== Nitrososphaera viennensis adh4, Putative NAD-dependent alcohol dehydrogenase [A0A060HUC6] ==

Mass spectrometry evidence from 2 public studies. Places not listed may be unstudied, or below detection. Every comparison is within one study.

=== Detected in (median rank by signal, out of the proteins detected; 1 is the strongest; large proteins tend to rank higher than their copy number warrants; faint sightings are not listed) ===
cultured cells	rank 20 of 1100 (2 studies, 18 to 22)

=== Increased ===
Nitrososphaera viennensis strain EN76 cultures | 0.1 mM vs 2 mM inorganic carbon, with catalase | 2.1-fold (n=9)
Nitrososphaera viennensis strain EN76 cultures | 0 mM vs 0.25 mM inorganic carbon, with pyruvate | 1.6-fold (n=5)
Nitrososphaera viennensis strain EN76 cultures | 0.1 mM vs 0.25 mM inorganic carbon, with pyruvate | 1.8-fold (n=5)